Rpl18 Large ribosomal subunit protein eL18, Rattus norvegicus

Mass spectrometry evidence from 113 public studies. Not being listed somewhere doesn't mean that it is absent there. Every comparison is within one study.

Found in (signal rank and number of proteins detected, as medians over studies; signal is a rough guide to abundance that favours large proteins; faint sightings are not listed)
• heart primordium | no. 43 of 7200 (1 study)
• submandibular gland | no. 44 of 4700 (1 study)
• primitive heart tube | no. 64 of 7100 (1 study)
• cultured neuronal cells | no. 62 of 6300 (1 study)
• Sertoli cells | no. 71 of 4400 (1 study)
• glomerulus | no. 100 of 6200 (1 study)
• spermatids | no. 84 of 4200 (1 study)
• spermatocytes | no. 96 of 4300 (1 study)
• atrial cardiomyocytes | no. 150 of 4400 (1 study)
• kidney tubules | no. 180 of 5900 (1 study)
• testis | no. 170 of 3000 (4 studies, 160 to 250)
• RCS cells | no. 180 of 3400 (1 study)
• spleen | no. 160 of 2600 (1 study)
• INS-1E cells | no. 280 of 6300 (2 studies, 61 to 490)
• bone marrow mesenchymal stromal cells | no. 300 of 7300 (1 study)
• lung | no. 250 of 5100 (3 studies, 190 to 260)
• INS-1 cells | no. 300 of 5000 (1 study)
• NR8383 cells | no. 270 of 3700 (2 studies, 220 to 330)
• skeletal muscle | no. 230 of 2600 (2 studies, 200 to 260)
• periodontal ligament | no. 120 of 600 (1 study)
• INS-1 832/13 cells | no. 280 of 3200 (1 study)
• cardiac fibroblasts | no. 260 of 2800 (1 study)
• primary hepatocytes | no. 250 of 2200 (1 study)
• left ventricle | no. 400 of 5400 (1 study)
• kidney | no. 370 of 4000 (6 studies, 290 to 660)
• PC12 cells | no. 350 of 3600 (3 studies, 250 to 370)
• R28 cells | no. 380 of 4200 (1 study)
• liver | no. 350 of 3300 (12 studies, middle half 250 to 530)
• thymus | no. 390 of 3800 (1 study)
• prostate | no. 390 of 3900 (1 study)
• astrocytes | no. 310 of 2200 (2 studies, 300 to 320)
• cardiomyocytes | no. 400 of 3500 (4 studies, 330 to 910)
• right atrium | no. 510 of 5700 (1 study)
• left atrium | no. 530 of 5600 (1 study)
• C6 cells | no. 240 of 1100 (2 studies, 94 to 390)
• cerebral cortex | no. 490 of 3900 (1 study)
• trigeminal ganglion | no. 560 of 4800 (1 study)
• right ventricle | no. 460 of 3200 (2 studies, 350 to 570)
• NR8383 macrophages | no. 330 of 1300 (1 study)
• heart ventricle | no. 440 of 2100 (1 study)
• biotube graft | no. 390 of 1600 (1 study)
• tibialis anterior muscle | no. 250 of 640 (1 study)
• muscle | no. 380 of 1400 (1 study)
• blood | no. 410 of 1400 (1 study)
• bronchoalveolar lavage fluid | no. 370 of 1100 (1 study)
• ependymal cells | no. 380 of 1100 (1 study)
• heart left ventricle | no. 690 of 3300 (3 studies, 590 to 1300)
• ovary | no. 590 of 2400 (1 study)
• oligodendrocyte precursor cells | no. 710 of 3400 (1 study)
• brain | no. 680 of 3000 (8 studies, middle half 540 to 880)
• heart | no. 590 of 2100 (13 studies, middle half 470 to 920)
• cochlea | no. 590 of 2000 (1 study)
• nucleus accumbens | no. 1000 of 5900 (2 studies, 550 to 1500)
• hippocampus | no. 900 of 4400 (9 studies, middle half 790 to 1300)
• medial prefrontal cortex | no. 920 of 4500 (1 study)
• cortical neurons | no. 860 of 3300 (2 studies, 630 to 1100)
• medial amygdala | no. 1100 of 4500 (1 study)
• skin | no. 460 of 780 (1 study)
• lateral septum | no. 1100 of 3800 (1 study)
• liver microtissues | no. 520 of 880 (1 study)
• neocortex | no. 1000 of 3300 (1 study)
• plantaris muscle | no. 610 of 1100 (1 study)
• colon | no. 780 of 1800 (1 study)
• spinal cord | no. 1500 of 5500 (4 studies, 810 to 2800)
• cardiomyocyte-neuron co-culture | no. 1000 of 2500 (1 study)
• frontal cortex | no. 2000 of 5800 (2 studies, 1600 to 2400)
• urine | no. 1200 of 1900 (1 study)
• neurointermediate lobe of pituitary | no. 2400 of 7400 (2 studies, 2200 to 2600)

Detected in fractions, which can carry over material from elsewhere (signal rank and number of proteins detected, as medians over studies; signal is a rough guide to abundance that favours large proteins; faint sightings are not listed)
• INS-1E cells, membranes | no. 27 of 9300 (1 study)
• INS-1E cells, nucleus | no. 34 of 9300 (1 study)
• forebrain, nucleus | no. 12 of 850 (1 study)
• liver, microsomes | no. 70 of 5400 (1 study)
• spermatids, manchette | no. 73 of 1700 (1 study)
• L6 myoblasts, membranes | no. 150 of 6200 (1 study)
• INS-1E cells, cytoplasm | no. 170 of 6800 (1 study)
• brain, synaptic vesicles | no. 260 of 3200 (1 study)
• BxPC-3 cells, extracellular vesicles (Homo sapiens with Rattus norvegicus) | no. 190 of 960 (1 study)
• PC12 cells, culture medium | no. 290 of 1600 (2 studies, 220 to 370)
• cultured neuronal cells, culture medium | no. 590 of 2900 (1 study)
• striatum, membranes | no. 610 of 2400 (1 study)

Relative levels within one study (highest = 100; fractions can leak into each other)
• liver 100, spleen 73, testis 65, skeletal muscle 64, down to heart 30
• liver 100, testis 79, kidney 58, brain 41
• fractions of INS-1E cells: nucleus 100, membranes 43, whole 31, cytoplasm 16

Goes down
• 3 days of differentiation vs undifferentiated myoblasts [membrane-enriched fraction of rat L6 myoblast cell line differentiated into myotubes]: 1.6-fold (n=3)
• 7-day myotubes vs undifferentiated myoblasts [membrane-enriched fraction of rat L6 myoblast cell line differentiated into myotubes]: 1.7-fold (n=3)
• VAMP7 knockout vs wild type [secreted proteins in the culture medium of rat PC12 cells]: 2.4-fold (n=3)

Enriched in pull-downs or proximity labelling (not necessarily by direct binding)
• AKAP2 immunoprecipitation vs control IgG [anti-AKAP2 immunoprecipitations from primary rat cardiac fibroblasts]: quantified only in AKAP2 IP (n=3)
• PDE3A1-mCherry pull-down vs mCherry alone [RFP-Trap pull-downs from neonatal rat ventricular myocytes]: 3.7-fold (n=3)
• Cypher-BioID2 pull-down vs BioID2 alone [streptavidin pull-downs of biotinylated proteins from neonatal rat ventricular cardiomyocytes expressing BioID2]: 17-fold (n=3)

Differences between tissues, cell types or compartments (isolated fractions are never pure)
• synaptic vesicle fraction vs synaptosome fraction [Rattus norvegicus brain]: 2.3-fold higher (n=3)
• brain vs liver [Rattus norvegicus]: 2.4-fold lower (n=3)
• cytoplasm vs total lysate [Rattus norvegicus INS-1E cells]: 2.1-fold lower (n=3)
• nucleus vs total lysate [Rattus norvegicus INS-1E cells]: 3.1-fold higher (n=3)
• kidney vs liver [Rattus norvegicus]: 1.7-fold lower (n=3)
• left atrium vs left ventricle [heart tissue of rats]: 1.9-fold lower (n=3)
• liver vs brain [Rattus norvegicus]: 2.6-fold higher (n=8, technical repeats)
• lung vs kidney [Rattus norvegicus]: 1.5-fold lower (n=4)
• skeletal muscle vs liver, both fresh frozen [Rattus norvegicus]: 2.9-fold lower (n=4)
• skeletal muscle vs heart [Rattus norvegicus]: 2.5-fold higher (n=8, technical repeats)
• testis vs liver, both fresh frozen [Rattus norvegicus]: 1.7-fold lower (n=4)